## Abnormal cell migration protein 18-like fibronectin type I domain-containing protein (CELE_F25E2.2) in Caenorhabditis elegans

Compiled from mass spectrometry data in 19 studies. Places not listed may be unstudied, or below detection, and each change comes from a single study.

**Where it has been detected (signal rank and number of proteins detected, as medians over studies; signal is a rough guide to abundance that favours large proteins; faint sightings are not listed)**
- whole body | rank 1200 of 4900 (6 studies, 390 to 2400)
- whole animal | rank 1500 of 4300 (3 studies, 330 to 1700)
- whole worm | rank 950 of 1400 (1 study)
- young adult | rank 1900 of 5400 (1 study)
- adult worm | rank 1200 of 2100 (1 study)
- whole organism | rank 1700 of 4100 (6 studies, 280 to 3200)
- gonad | rank 1400 of 2500 (1 study)

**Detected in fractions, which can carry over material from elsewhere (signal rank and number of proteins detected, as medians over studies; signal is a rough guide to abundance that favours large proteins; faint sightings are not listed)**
- whole-animal lysate, soluble fraction | rank 860 of 4000 (1 study)

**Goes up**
- adult day 10 vs adult day 1, in single whole adult Caenorhabditis elegans worms: 7.4-fold (n=10)
- adult day 5 vs adult day 1, in single whole adult Caenorhabditis elegans worms: 8.4-fold (n=11)
- day 5 vs day 1 of adulthood, wild type, in whole adult C. elegans worms: 2.2-fold (n=4)
- day 15 vs day 1 of adulthood, wild type, in whole adult C. elegans worms: 4.1-fold (n=4)
- adult day 12 vs adult day 2, both control RNAi, in whole adult Caenorhabditis elegans worms fed E. coli HT115: 2-fold (n=5)
- cisplatin (300 ug/ml, 6 h) vs untreated, in 1-day-old adult Caenorhabditis elegans wild-type worms: 1.5-fold (n=4)

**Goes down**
- mobility class C vs mobility class A, in single whole aged Caenorhabditis elegans worms: 2.2-fold (n=10)
- mobility class C vs mobility class B, in single whole aged Caenorhabditis elegans worms: 2.4-fold (n=10)
- daf-2(e1370) vs wild type, both at day 15 of adulthood, in whole adult C. elegans worms: 2-fold (n=4)

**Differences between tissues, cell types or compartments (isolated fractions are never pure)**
- gonad vs intestine, tissue pooled from five worms, in Caenorhabditis elegans: 1.9-fold higher (n=4)